PA4843, diguanylate cyclase in Pseudomonas aeruginosa

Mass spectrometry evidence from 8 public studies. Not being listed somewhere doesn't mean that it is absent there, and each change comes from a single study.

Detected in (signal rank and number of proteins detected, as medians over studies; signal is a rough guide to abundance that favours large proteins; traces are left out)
- cultured cells (Pseudomonas aeruginosa with Pseudomonas phage WCHPA-P1) — no. 1400 of 3400 (1 study)
- cultured cells — no. 1600 of 3500 (6 studies, 680 to 2400)
- cultured cells (Pseudomonas aeruginosa with Pseudomonas phage phiKZ) — no. 1700 of 3300 (1 study)

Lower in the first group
- Pseudomonas aeruginosa clinical isolate LESB58 grown in cation-adjusted Mueller-Hinton broth; carbenicillin (4 h) vs untreated 4 h control: 2.5-fold (n=4)